Title: Small ribosomal subunit protein RACK1 (cpc-2) in Neurospora crassa

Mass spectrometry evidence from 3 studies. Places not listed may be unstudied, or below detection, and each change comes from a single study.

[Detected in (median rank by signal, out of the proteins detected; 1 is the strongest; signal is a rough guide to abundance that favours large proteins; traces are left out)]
- conidia: rank 40 of 3600 (1 study)
- mycelium: rank 71 of 3600 (1 study)
- cultured cells: rank 72 of 3200 (2 studies, 45 to 98)